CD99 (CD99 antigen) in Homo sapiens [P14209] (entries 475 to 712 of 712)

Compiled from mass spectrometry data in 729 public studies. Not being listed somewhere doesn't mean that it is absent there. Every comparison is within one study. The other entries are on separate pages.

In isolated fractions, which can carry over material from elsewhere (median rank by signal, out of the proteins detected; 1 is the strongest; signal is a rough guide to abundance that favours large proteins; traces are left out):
* THP-1 macrophages, lipid droplets	rank 320 of 1600 (1 study)
* CD4+ T cells, extracellular vesicles	rank 260 of 1000 (1 study)
* AMO-1 cells, cell surface	rank 490 of 3000 (2 studies, 260 to 720)
* MM.1S cells, cell surface	rank 490 of 2900 (1 study)
* red blood cells, membranes	rank 320 of 1100 (1 study)
* lung, soluble fraction	rank 460 of 2300 (1 study)
* blood plasma, extracellular vesicles	rank 370 of 1400 (2 studies, 200 to 540)
* HEK293F cells, cytosol	rank 550 of 2900 (1 study)
* HEK293T cells, extracellular vesicles	rank 470 of 2100 (3 studies, 360 to 1100)
* C91/PL cells, virions (Homo sapiens with Human T-lymphotropic virus 1)	rank 470 of 2100 (1 study)
* HEK293T cells, mitochondria	rank 540 of 2800 (1 study)
* HF-TERT fibroblasts, cell surface (Homo sapiens with human cytomegalovirus)	rank 440 of 1700 (1 study)
* Ewing sarcoma xenograft tumors, plasma membrane (Homo sapiens with Mus musculus)	rank 460 of 1800 (1 study)
* NB-EBC1 cells, plasma membrane	rank 760 of 5000 (1 study)
* LS1034 cells, culture medium	rank 820 of 5700 (1 study)
* ascites, extracellular vesicles	rank 440 of 1500 (1 study)
* trophectoderm stem cells, extracellular vesicles	rank 550 of 2300 (1 study)
* fibroblasts, mitochondria-enriched membranes	rank 660 of 3100 (1 study)
* K562 cells, mitochondria soluble fraction	rank 560 of 2200 (1 study)
* amniotic fluid, extracellular vesicles	rank 650 of 2600 (2 studies, 350 to 960)
* hippocampus, RIPA buffer extract	rank 860 of 4200 (1 study)
* Expi293F cells, extracellular vesicles	rank 730 of 2900 (1 study)
* foreskin fibroblasts, cytoplasm	rank 1100 of 5900 (1 study)
* fibroblasts, organelles (Homo sapiens with Murine respirovirus)	rank 1200 of 6700 (1 study)
* virions (Human betaherpesvirus 5 with Homo sapiens)	rank 780 of 2800 (1 study)
* HCT116 cells, membranes	rank 940 of 3800 (1 study)
* fibroblasts, organelles	rank 1300 of 6700 (1 study)
* BEAS-2B cells, cytoplasm	rank 1000 of 3800 (1 study)
* SW480 cells, culture medium	rank 1200 of 5100 (1 study)
* A549 cells, early endosomes (Homo sapiens with Influenza A virus)	rank 1400 of 7400 (1 study)
* A549 cells, late endosomes (Homo sapiens with Influenza A virus)	rank 1500 of 7200 (1 study)
* IMR-90 cells, soluble fraction	rank 1500 of 7100 (1 study)
* fibroblasts, nucleus (Homo sapiens with Murine respirovirus)	rank 1600 of 6600 (1 study)
* fibroblasts, nucleus	rank 1700 of 6600 (1 study)
* engineered vascular tissue, soluble extract	rank 2100 of 8100 (1 study)

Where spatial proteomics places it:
* cytoplasm (UniProt gives membrane)	MRC-5 cells, fibroblasts
* plasma membrane	U2OS cells, NCI-H322 cells, HEK293 cells, SGBS adipocytes, THP-1 cells, iNeurons, A549 cells

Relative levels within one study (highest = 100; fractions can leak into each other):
* bone cancer cell lines 100, central nervous system cancer cell lines 54, autonomic ganglia cancer cell lines 47, pleura cancer cell lines 35, down to haematopoietic and lymphoid cancer cell lines 15
* HCC1569 cells 100, HCC1954 cells 100, BT-549 cells 93, MCF7 cells 62, down to SK-BR-3 cells 40
* MDA-MB-157 cells 100, CAL-51 cells 73, MCF7 cells 41, SUM149PT cells 38, down to HCC38 cells 24
* foreskin fibroblasts 100, embryoid bodies 18, induced pluripotent stem cells 12
* RKO cells 100, induced pluripotent stem cells 18, HT-29 cells 5
* foreskin fibroblasts 100, embryoid bodies 45, embryonic stem cells 27
* foreskin fibroblasts 100, embryoid bodies 86, embryonic stem cells 23
* TOM-1 cells cell surface 100, RS4;11 cells cell surface 43, REH cells cell surface 42, SEM cells cell surface 37, down to BEL-1 cells cell surface 4
* U-937 cells 100, Kasumi-1 cells 93, KG-1 cells 93, OCI-AML2 cells 75, down to HEL92.1.7 cells 7
* RPMI-7951 cells 100, SH-4 cells 63, SK-MEL-1 cells 60, SK-MEL-3 cells 40, down to A375 cells 8
* DND-41 cells 100, COG-LL-332h cells 92, RPMI-8402 cells 74, MOLT-13 cells 74, down to P30-OHKUBO cells 20
* TT cells 100, SU.86.86 cells 12, KYSE-270 cells 11, COR-L24 cells 7
* fractions of trophectoderm stem cells: extracellular vesicles 100, nanovesicles 22, whole 13
* Jurkat cells 100, SK-N-AS cells 95, CAL-33 cells 38, HEK293T cells 29
* SNU-387 cells 100, Huh7 cells 26, PH5CH hepatocytes 21, HLE cells 12, down to HuH-1 cells 3
* BLM cells 100, Jurkat cells 65, SK-MEL-2 cells 43, LPS141 cells 30, down to NCI-H1975 cells 16
* H929 cells extracellular vesicles 100
* SW1990 cells 100, MIA PaCa-2 cells 34, AsPC-1 cells 30, PANC-1 cells 16, down to Panc 10.05 cells 5
* SNU-387 cells 100, Huh7 cells 26, PH5CH cells 21, PH5CM-LTb1 cells 16, down to HuH-1 cells 3
* BT-549 cells 100, MCF10A cells 65, MDA-MB-231 cells 23

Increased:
* human 1BR3-hTERT immortalized fibroblasts; 6 Gy irradiation (48 h) vs untreated, in PBRM1 knockout cells: 1.3-fold (n=2)
* human A375 melanoma cells; vemurafenib (24 h) vs untreated: 2-fold (n=3)
* angular gyrus of human brain, sarkosyl-insoluble fraction; Alzheimer's disease vs age-matched controls: 2.7-fold (n=44)
* primary B cells isolated from human peripheral blood and cultured; EBV infection (7 days) vs uninfected: 1.5-fold (n=3)
* primary B cells isolated from human peripheral blood and cultured; EBV infection (14 days) vs uninfected: 1.5-fold (n=3)
* human BT-549 breast cancer cells vs human MCF-10A breast epithelial cells; BT-549 triple-negative breast cancer cells vs non-tumorigenic MCF-10A cells: 1.6-fold (n=9)
* chronically stimulated human primary CD8+ T cells expanded in culture; TWS119 (7 µmol/L) vs DMSO: 1.9-fold (n=3)
* human cerebral organoids derived from stem cells; day 25 vs day 0 of differentiation: 4.6-fold (n=4)
* human cerebral organoids derived from stem cells; day 120 vs day 0 of differentiation: 4.7-fold (n=4)
* 10-week cortical organoids differentiated from human induced pluripotent stem cells vs human induced pluripotent stem cells (UCLiOO017-A-1 line); cortical organoids (IDMA medium) vs undifferentiated iPSCs: 1.8-fold (n=3)
* embryoid bodies differentiated from human hi12 iPSCs vs human hi12 induced pluripotent stem cells; embryoid bodies vs iPSCs: 1.4-fold (n=3)
* embryoid bodies differentiated from human H9 embryonic stem cells vs human H9 embryonic stem cells; embryoid body differentiation vs undifferentiated stem cells: 1.6-fold (n=3)
* embryoid bodies differentiated from human HS980 embryonic stem cells vs human HS980 embryonic stem cells; embryoid body differentiation vs undifferentiated stem cells: 3.7-fold (n=3)
* frontal cortex tissue homogenates from human donors; Alzheimer's disease (Braak 4-6) vs non-demented controls (Braak 0-3): 2-fold (n=30)
* frontal cortex tissue homogenates from human donors; cerebral amyloid angiopathy vs non-demented controls (Braak 0-3): 1.9-fold (n=5)
* patient-derived GNS166 glioma stem cells cultured as adherent neural stem cell cultures; 5 µM FRB44 vs untreated: 2.9-fold (n=4)
* human HAP1 cells; IFNα2a vs untreated, in USP18 knockout: quantified only in KO + IFN (n=3)
* human HCC827 lung adenocarcinoma cells; gefitinib-resistant HCC827/GR vs parental HCC827: 3.9-fold (n=3)
* human HCT116 colorectal cancer cells; CSC-enriched spheroids in serum-free 3D culture vs adherent parental cells in serum-containing medium: 2.9-fold (n=3)
* human HEK293 cells; MFN2 knockout vs wild type: 2.1-fold (n=5)
* lysosomes purified from human HEK293T cells; LYSET knockout vs wild type: 2.4-fold (n=3)
* human HT29 colorectal cancer cells; PHD2 and GSTP1 double knockout vs control: 1.5-fold (n=3)
* proliferative early-passage human IMR90 lung fibroblasts; Inflachromene (5 days) vs untreated: 1.6-fold (n=3)
* induced hepatocytes differentiated from human iPSCs in culture vs human induced pluripotent stem cells; induced hepatocytes vs iPSCs, both control: 16-fold (n=5)
* human hiPSC-derived Ngn2-induced neurons vs human hiPSCs; Ngn2-induced neurons (18 days) vs hiPSCs: 26-fold (n=2)
* H9 human embryonic stem cells differentiating into induced neurons by NGN2 induction; day 1 vs day 0 of neuronal differentiation: 2.1-fold (n=2)
* H9 human embryonic stem cells differentiating into induced neurons by NGN2 induction; day 2 vs day 0 of neuronal differentiation: 3.7-fold (n=2)
* H9 human embryonic stem cells differentiating into induced neurons by NGN2 induction; day 4 vs day 0 of neuronal differentiation: 6.3-fold (n=2)
* H9 human embryonic stem cells differentiating into induced neurons by NGN2 induction; day 6 vs day 0 of neuronal differentiation: 9.5-fold (n=2); this study has 3 more such comparisons
* human Ff-I01 iPSCs differentiated into hepatocyte-like cells in 2D culture; day 4 of differentiation vs day 0 iPSCs: 5.9-fold (n=2)
* human Ff-I01 iPSCs differentiated into hepatocyte-like cells in 2D culture; day 7 of differentiation vs day 0 iPSCs: 8.1-fold (n=3)
* human Ff-I01 iPSCs differentiated into hepatocyte-like cells in 2D culture; day 9 of differentiation vs day 0 iPSCs: 11-fold (n=3)
* human Ff-I01 iPSCs differentiated into hepatocyte-like cells in 2D culture; day 11 of differentiation vs day 0 iPSCs: 31-fold (n=3); this study has 3 more such comparisons
* lysosomes isolated by Lyso-IP from human K562 CRISPRi cells (total lysosomal extract); MYLIP knockdown vs non-targeting control: 1.3-fold (n=3)
* immortalized human KM155C25 skeletal muscle satellite cells; differentiation day 1 (24 h) vs proliferating myoblasts (day -1): 1.3-fold (n=3)
* immortalized human KM155C25 skeletal muscle satellite cells; differentiation day 4 (96 h) vs proliferating myoblasts (day -1): 1.4-fold (n=3)
* human LNCaP prostate cancer cells vs human RWPE-1 benign prostate epithelial cells; LNCaP prostate cancer cells vs benign RWPE-1 cells, both in MEM: quantified only in LNCaP (n=3)
* membrane proteins from human lung adenocarcinoma cell lines; CL1-5 cell line vs CL1-0 cell line: 3.8-fold (n=3)
* human LX2 hepatic stellate cells; A-83-01 vs no inhibitor, both with TGFb: 1.6-fold (n=3)
* human MCF7 breast cancer cells; STARD7 shRNA knockdown vs control shRNA: 1.7-fold (n=3)
* 3D neural stem cell spheroids derived from human SBAD2 iPSCs by neural induction vs human SBAD2 induced pluripotent stem cells; day 21 neural stem cells vs day 0 iPSCs: quantified only in D21 control (n=5)
* human OCI-Ly7 diffuse large B cell lymphoma cells; EZH2 inhibitor vs DMSO: 1.8-fold (n=4)
* human PaTu-8902 pancreatic cancer cells; 500 nM brequinar (7 days) vs DMSO: 1.8-fold (n=3)
* human PaTu-8902 pancreatic cancer cells; 5 uM brequinar (7 days) vs DMSO: 3.9-fold (n=3)
* human PaTu-8988T pancreatic cancer cells; 5 uM brequinar (24 h) vs DMSO: 1.5-fold (n=3)
* human PC3 prostate cancer cells vs human RWPE-1 benign prostate epithelial cells; PC3 prostate cancer cells vs benign RWPE-1 cells, both in MEM: quantified only in PC3 (n=3)
* patient-derived organoids from metastatic prostate cancer (line B110L); olaparib plus abiraterone (24 h) vs untreated: 2.1-fold (n=2)
* human ReNcell neural stem cells differentiated into neurons; day 8 vs day 0 of neuronal induction, 2D culture: 3.3-fold (n=2)
* human ReNcell neural stem cells differentiated into neurons; day 18 vs day 0 of neuronal induction, 2D culture: 2.4-fold (n=2)
* human ReNcell neural stem cells differentiated into neurons; day 3 vs day 0 of neuronal induction, 3D culture: 1.7-fold (n=2)
* human ReNcell neural stem cells differentiated into neurons; day 8 vs day 0 of neuronal induction, 3D culture: 1.7-fold (n=2)
* in vitro differentiated human SGBS adipocytes; 10 µM TBBPA vs DMSO (8 days): 2.6-fold (n=4)
* in vitro differentiated human SGBS adipocytes; 10 µM TCBPA vs DMSO (8 days): 1.5-fold (n=4)
* human SH-SY5Y neuroblastoma cells; FT671 vs DMSO, undifferentiated: 2-fold (n=3)
* human SH-SY5Y neuroblastoma cells; retinoic acid in 10% FBS for 6 days vs undifferentiated: 4.5-fold (n=3)
* human SH-SY5Y neuroblastoma cells; retinoic acid then retinoic acid plus TPA in 10% FBS for 6 days vs undifferentiated: 3.7-fold (n=3)
* human SH-SY5Y neuroblastoma cells; retinoic acid in 3% FBS for 6 days vs undifferentiated: 3.2-fold (n=3)
* human SH-SY5Y neuroblastoma cells; retinoic acid then retinoic acid plus TPA in 3% FBS for 6 days vs undifferentiated: 2.5-fold (n=3)
* human SKOV3-IP1 ovarian cancer cells; 500 nM decitabine vs untreated: 3.6-fold (n=3)
* human pluripotent stem cells differentiating into cerebral organoids; 4 days vs 0 min of differentiation: 1.6-fold (n=4)
* human pluripotent stem cells differentiating into cerebral organoids; 8 days vs 0 min of differentiation: 2.1-fold (n=4)
* human SU-DHL-6 diffuse large B cell lymphoma cells; EZH2 inhibitor vs DMSO: 1.6-fold (n=4)
* human SU-DHL-6 diffuse large B cell lymphoma cells; DOT1L inhibitor plus EZH2 inhibitor vs DMSO: 1.6-fold (n=4)
* human SW620 colorectal adenocarcinoma cells; Pladienolide B (1.5 nM, 48 h) vs untreated: 1.8-fold (n=3)
* chromatin fraction of human U2OS cells; H2O2 (60 min) vs untreated: 2.4-fold (n=4)
* human UM-Chor1 chordoma cells expressing Cas9; TBXT-inhibiting DARPin D4 vs control DARPin E3_5, both with non-targeting sgRNA: 1.6-fold (n=3)
* urine of adult people; CKD stage 5 vs CKD stage 1: 3.7-fold (n=9)

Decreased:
* human A549 cells; influenza A virus infection (18 h) vs mock: 8.9-fold (n=3)
* cytoplasmic fraction of human BEAS-2B bronchial epithelial cells; urban particulate matter (125 µg/mL, 24 h) vs unexposed: 13-fold (n=3)
* high-abundance-protein-depleted serum from adult humans; COVID-19 patients vs healthy controls: 1.4-fold (n=7)
* serum of patients undergoing elective major surgery; end of surgery vs before surgery: 1.6-fold (n=20)
* cerebrospinal fluid from human patients; subarachnoid hemorrhage vs control: 3.6-fold (n=4)
* colon tissue from colorectal cancer patients; colorectal cancer tumor vs adjacent normal tissue: 1.7-fold (n=45)
* colorectal adenocarcinoma tissue of colorectal cancer patients vs colonic mucosa of colorectal cancer patients; colorectal adenocarcinoma vs matched benign colonic mucosa: 1.6-fold (n=15)
* adipocytes differentiated in culture from stromal vascular fraction cells of human subcutaneous adipose tissue; rosiglitazone vs solvent control: 3.4-fold (n=7)
* pan-cytokeratin-positive keratinocytes laser-microdissected from FFPE skin biopsies of people; toxic epidermal necrolysis vs healthy skin: 2-fold (n=5)
* human HEK293 Flp-In T-REx cells with tetracycline-induced KRAS-APEX2 fusion; KRAS G13D vs wild-type KRAS expression: 3.2-fold (n=3)
* human HEK293 cells; FLAG-UPF3A overexpression vs wild type: quantified only in wild type (n=4)
* human HEK293 cells; BI03058451 (1 µM, 24 h) vs DMSO: 1.4-fold (n=3)
* human HEK293 cells; ATP5F1B knockout vs wild type: 2.5-fold (n=3)
* human HEK293 wild-type cells; hypoxia (1% O2, 1 week) vs normoxia (21% O2): 3.4-fold (n=3)
* extracellular vesicles from human HEK-293T cells; TSPAN3 overexpression vs CD63 overexpression: 2-fold (n=3)
* human Hep3B hepatoma cells with endogenous PNPLA3 (HiBiT-tagged); PNPLA3-I148M vs wild-type PNPLA3: 1.9-fold (n=8)
* human HepG2 cells; simvastatin (25 µM, 48 h) vs vehicle control: 3.5-fold (n=3, technical repeats)
* human HFF-1 foreskin fibroblasts; HCMV infection (72 h) vs mock, in wild-type cells: 2-fold (n=4)
* human HFF-1 foreskin fibroblasts; HCMV infection (72 h) vs mock, in ZAP knockout cells: 1.7-fold (n=4)
* human induced pluripotent stem cells 201B7 vs human dermal fibroblasts HDF1388 in culture; iPSC 201B7 vs parental dermal fibroblasts: 6.3-fold (n=3)
* laser-microdissected inner epidermis (excluding stratum corneum) of human skin biopsies; lesional vs non-lesional skin of psoriasis patients: 1.8-fold (n=8)
* small extracellular vesicles from the supernatant of human iPSC-derived astrocytes; TNFα and IL-1β stimulation (14 days) vs unstimulated: 2.5-fold (n=5)
* human jejunal enteroids derived from adult stem cells; apical-out suspension culture vs Matrigel culture, both in differentiation medium for 6 days: 4.4-fold (n=4)
* human JeKo-1 mantle cell lymphoma cells with CRISPR activation; CTL019 CAR-T cells (3 days) vs no CAR-T cells, non-targeting control: 3.1-fold (n=3)
* human Jurkat T cells; C646 (20 µM) vs DMSO: quantified only in DMSO (n=3)
* human K029A melanoma cells; chronic BRAF-inhibitor resistant vs parental, both DMSO-treated: 13-fold (n=3)
* human LNCaP cells grown in charcoal-stripped serum medium; 10 nM R1881 vs ethanol vehicle: 1.7-fold (n=3)
* human LUHMES cells differentiated towards neurons in culture; day 15 of differentiation vs day 0, wild type: quantified only in WT day 0 (n=3)
* lung tissue of non-small cell lung cancer patients; lung tumor vs normal tumor-adjacent tissue: 1.8-fold (n=25)
* MM134 human lobular carcinoma cell xenograft tumours grown intraductally in mouse mammary glands; ovariectomy with vehicle vs intact mice with vehicle: 1.8-fold (n=5)
* human MCF7 breast cancer cells; CDS2 knockout vs control sgRNA: 2.6-fold (n=4)
* human MCF7 breast cancer cells; tamoxifen-resistant (TAMR) cells with 4-hydroxytamoxifen vs parental cells in normal medium: 2-fold (n=3)
* human MDA-MB-231 breast cancer cells vs human MCF-10A breast epithelial cells; MDA-MB-231 triple-negative breast cancer cells vs non-tumorigenic MCF-10A cells: 2.7-fold (n=9)
* in vitro polarized macrophages derived from blood monocytes of healthy donors; M1 polarization (LPS + IFN-gamma) vs M2 polarization (IL-4 + IL-13): 2.2-fold (n=3)
* monocyte-derived myeloid cells from healthy human blood donors; CAF-induced MDSC vs immature dendritic cells: 2.1-fold (n=3)
* human OCI-Ly18 diffuse large B cell lymphoma cells; DOT1L inhibitor plus EZH2 inhibitor vs DMSO: 1.7-fold (n=4)
* membrane proteins enriched by Triton X-114 phase separation from human P493-6 cells; 100 nM IMP1088 for 18 h vs DMSO: 2.3-fold (n=4)
* formalin-fixed paraffin-embedded pancreas tissue from people; pancreatoblastoma vs normal: 1.7-fold (n=9)
* formalin-fixed paraffin-embedded pancreas tissue from people; pancreatic ductal adenocarcinoma vs normal: 1.7-fold (n=9)
* pancreatic cells differentiated in vitro from human embryonic stem cell line HUES8; day 59 duct-like organoids vs day 13 pancreatic progenitors: 3.3-fold (n=3)
* human erythrocytes isolated from peripheral blood vs human circulating reticulocytes isolated from peripheral blood; erythrocytes vs circulating reticulocytes: 3.7-fold (n=4)
* in vitro differentiated human SGBS adipocytes; rosiglitazone vs DMSO (8 days): 1.8-fold (n=3)
* full-thickness skin biopsies from leg wounds of healthy older adults; 2 days after wounding vs 1 day after wounding: 1.7-fold (n=14)
* full-thickness skin biopsies from leg wounds of healthy older adults; 7 days after wounding vs 1 day after wounding: 2.1-fold (n=14)
* human THP-1 cells; Semliki Forest virus infection vs mock: 1.9-fold (n=4)
* PMA-differentiated human THP-1 macrophages vs human THP-1 cells; PMA-differentiated M0 macrophages vs undifferentiated THP-1 monocytes: 2.1-fold (n=3)
* human U1 promonocytic cells latently infected with HIV-1; DON vs untreated: 1.5-fold (n=3)
* human U1 promonocytic cells latently infected with HIV-1; DON plus prostratin vs untreated: 1.4-fold (n=3)

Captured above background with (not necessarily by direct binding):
* anti-HA pull-downs from human A549 cells expressing HA-tagged viral proteins; HA-SARS-CoV-2 ORF3 pull-down vs control pull-down: quantified only in SARS2 ORF3 (n=4)
* anti-HA pull-downs of ER-enriched post-mitochondrial fractions from human A549 cells; calnexin-HA pull-down vs untagged-cell pull-down, mock-infected: 2.2-fold (n=6)
* PhastID proximity-labeling streptavidin pull-downs from human A549 cells; wild-type KRAS PhastID pull-down vs no-bait control: 150-fold (n=3)
* PhastID proximity-labeling streptavidin pull-downs from human A549 cells; KRAS G12C PhastID pull-down vs no-bait control: 130-fold (n=3)
* PhastID proximity-labeling streptavidin pull-downs from human A549 cells; KRAS G12D PhastID pull-down vs no-bait control: 110-fold (n=3)
* PhastID proximity-labeling streptavidin pull-downs from human A549 cells; KRAS G12V PhastID pull-down vs no-bait control: 48-fold (n=3)
* streptavidin pull-downs of biotinylated proteins from CD9-knockout human A549 lung epithelial cells; CD9-TurboID vs cytosolic TurboID, 30 min biotin: quantified only in CD9 uninfected 30 min (n=3)
* streptavidin pull-downs of biotinylated proteins from CD9-knockout human A549 lung epithelial cells; CD9-TurboID vs cytosolic TurboID, 60 min biotin: quantified only in CD9 uninfected 60 min (n=3)
* streptavidin pull-downs of biotinylated proteins from CD9-knockout human A549 lung epithelial cells; CD9-TurboID vs cytosolic TurboID, 240 min biotin: quantified only in CD9 uninfected 240 min (n=3)
* extracellular vesicles from primary human adipose-derived stem/stromal cells cultured in serum-free medium vs conditioned medium of primary human adipose-derived stem/stromal cells cultured in serum-free medium; extracellular vesicles vs conditioned medium: quantified only in ASC vesicles (n=3)
* streptavidin pull-downs of surface proximity-biotinylated proteins from human BLM melanoma cells; anti-PD-L1 proximity biotinylation pull-down vs IgG1 isotype control: 4.8-fold (n=3)
* streptavidin pull-downs from human cells expressing MyrPalm-BirA*; biotin vs no biotin in MyrPalm-BirA* cells: quantified only in MyrPalm plus biotin (n=4)
* streptavidin pull-downs from human cells expressing MyrPalm-BirA* vs streptavidin pull-downs from human cells expressing BirA*; MyrPalm-BirA* with biotin vs non-targeted BirA*: quantified only in MyrPalm plus biotin (n=3)
* avidin pull-downs from cultured human epithelial cells surface-labelled on ice; furan-biotin BF with NBS oxidation vs DMSO only: quantified only in BF + NBS (n=3)
* anti-FLAG pull-downs from human HEK Flp-In T-REx 293 cells; N-terminally FLAG-HA-tagged FAM98A pull-down vs parental cells without construct: 3.1-fold (n=3)
* BirA*-FLAG bait BioID streptavidin pull-downs from human Flp-In T-REx 293 cells; Kir2.1 wild-type BioID vs transmembrane control BioID: 58-fold (n=3)
* BirA*-FLAG bait BioID streptavidin pull-downs from human Flp-In T-REx 293 cells; Kir2.1 Δ314-315 mutant BioID vs transmembrane control BioID: 5.9-fold (n=3)
* streptavidin pull-downs of biotinylated proteins from human HEK293 cells; TurboID-CFTR WT pull-down vs non-transfected cells: quantified only in TurboID-CFTR WT (n=4)
* cell surface of human 293T cells; biotinylated glycoproteins vs non-biotinylated background, parental cells: 510-fold (n=4)
* cell surface of human 293T cells; biotinylated glycoproteins vs non-biotinylated background, TECPR2 mutant cells: 270-fold (n=4)
* click chemistry streptavidin pull-downs (hydroxylamine eluted) from human HEK293T cells; alk-16 labelling vs DMSO, both hydroxylamine eluted: quantified only in alk-16 (n=3)
* streptavidin pull-downs from ER membrane fractions of human HEK293T cells treated with oleic acid; TurboID-TMEM120A vs TurboID-NES: 13-fold (n=3)
* streptavidin pull-downs from patient-derived glioblastoma culture U3047MG; endocytosed biotinylated capture vs control capture, hypoxia: quantified only in Endocytosed hypoxia (n=3)
* streptavidin pull-downs from patient-derived glioblastoma culture U3017MG; surface-biotinylated capture vs control capture, hypoxia: quantified only in Surface hypoxia (n=3)
* streptavidin pull-downs from patient-derived glioblastoma culture U3017MG; endocytosed biotinylated capture vs control capture, hypoxia: quantified only in Endocytosed hypoxia (n=3)
* KMT2A-rearranged B-cell precursor acute lymphoblastic leukemia patient-derived xenograft cells isolated from spleens of NSG mice; surface biotinylation pull-down vs non-biotinylated control: quantified only in Biotinylated (n=11)
* NeutrAvidin pull-downs from polarized human T84 cell monolayers on transwell inserts; basolateral biotinylated pull-down vs non-biotinylated background: 2.3-fold (n=4)
* surface-biotinylated proteins from human U-87 MG glioblastoma cells; biotin-labelled surface pull-down vs no-biotin control: quantified only in U87 biotin (n=3)

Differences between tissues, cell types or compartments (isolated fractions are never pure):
* Homo sapiens; embryonal carcinoma cells vs foreskin fibroblasts: quantified only in Fibroblasts (n=3)
* Homo sapiens; primary adipocytes vs stromal vascular fraction: 1.7-fold higher (n=7)
* extracellular vesicles isolated by density gradient from postmortem brain tissue of individuals with Alzheimer's disease; density fraction 4 (endo-lysosomal-enriched EVs) vs fraction 1 (plasma membrane-enriched EVs): 2.2-fold higher (n=8)
* extracellular vesicles isolated by density gradient from postmortem brain tissue of individuals with Alzheimer's disease; density fraction 7 (mitochondria-enriched EVs) vs fraction 4 (endo-lysosomal-enriched EVs): 2.6-fold lower (n=8)
* Homo sapiens cardiac progenitor cells extracellular vesicles; P1 subpopulation vs unfractionated bulk sEVs: 2-fold higher (n=4)
* small extracellular vesicles from human cardiac progenitor cell cultures, SEC-separated; P1 vs P2 subpopulation: 5.2-fold higher (n=4)
* Homo sapiens CD4+ T cells; nucleus vs cytosol, resting cells: 2.8-fold higher (n=3)
* Homo sapiens CD4+ T cells; membrane/organelle fraction vs cytosol, resting cells: 3.5-fold higher (n=3)
* cortical brain tissue of healthy adult humans; isolated cerebral vessels vs bulk cortical tissue: 2.9-fold higher (n=4)
* Homo sapiens cerebrospinal fluid; extracellular vesicles vs input CSF: quantified only in input CSF (n=2, technical repeats)
* Homo sapiens; embryonic stem cells vs foreskin fibroblasts: quantified only in Fibroblasts (n=3)
* laser-capture microdissected formalin-fixed lung tissue from humans; fibroblastic foci vs IPF alveoli: 1.9-fold higher (n=12)
* Homo sapiens; fibroblasts vs iPSCs: 8.4-fold higher (n=3)
* Homo sapiens; foreskin fibroblasts vs H9 embryonic stem cells: 3.7-fold higher (n=3)
* Homo sapiens; foreskin fibroblasts vs HS980 embryonic stem cells: 4.2-fold higher (n=3)
* Homo sapiens; HCT116 vs HCT15 cells, both with BSA vehicle: 4.5-fold lower (n=6)
* Homo sapiens; hepatic stellate cells vs hepatocytes: 2.9-fold higher (n=3)
* extracellular vesicles from conditioned medium of human Jurkat cells; 100,000 g pellet vs 10,000 g pellet: 1.9-fold higher (n=3)
* Homo sapiens; KURAMOCHI vs CAOV3 cells: 3.8-fold lower (n=6)
* serum-free conditioned medium of human MRC5 lung fibroblasts; extracellular vesicle fraction vs soluble factor fraction: 7.5-fold higher (n=5)
* human neural stem cells; nucleus vs whole cell input: 1.5-fold lower (n=4)
* Homo sapiens; hSYN1::dTomato+ neurons vs SOX2::EGFP+ progenitors at day 40: 2.4-fold lower (n=3)
* Homo sapiens; hSYN1::dTomato+ neurons vs SOX2::EGFP+ progenitors at day 60: 2.1-fold lower (n=3)
* Homo sapiens; hSYN1::dTomato+ neurons vs SOX2::EGFP+ progenitors at day 90: 2.1-fold lower (n=3)
* Homo sapiens; islets vs exocrine tissue, non-pregnant: 3.9-fold higher (n=6)
* Homo sapiens; stroma vs tumor epithelium: 3.8-fold higher (n=15)
* Homo sapiens; PC3 vs 22RV1 cells, both vehicle controls in full medium: 3.4-fold higher (n=2)
* Homo sapiens; RKO cells vs iPSCs: 5.3-fold higher (n=3)
* Homo sapiens cell surface; RS4;11 B-ALL cells vs EBV B lymphoblastoid cells: 5.4-fold higher (n=3)
* Homo sapiens trophectoderm stem cells; extracellular vesicles vs whole cell lysate: 8.1-fold higher (n=6)
* Homo sapiens; whole adipose tissue vs stromal vascular fraction: 2.1-fold higher (n=7)

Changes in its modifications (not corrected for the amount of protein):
* S168 phosphorylation (P14209): differentiated human SGBS adipocytes at day 12; 2 µM rosiglitazone vs solvent control: 4.5-fold lower (n=4)
* S168 phosphorylation (P14209): human pluripotent stem cells differentiating into cerebral organoids; 4 days vs 0 min of differentiation: 1.7-fold higher (n=4)
* S168 phosphorylation (P14209): human pluripotent stem cells differentiating into cerebral organoids; 8 days vs 0 min of differentiation: 2.4-fold higher (n=4)
* S168 phosphorylation (P14209): human SU-DHL-4 cells; additional 10% serum (10 min) vs untreated: 3.4-fold higher (n=4)
* S168 phosphorylation (P14209): human SW-480 colorectal adenocarcinoma cells; LB-100 (4 µM, 12 h) vs untreated: 1.5-fold lower (n=4)
* S91 phosphorylation (P14209): human BT-474 cells; 10% serum (10 min) vs untreated: 41-fold higher (n=4)
* T181 phosphorylation (P14209): human ML-1 cells; 10% serum (10 min) vs untreated: 2.6-fold lower (n=4)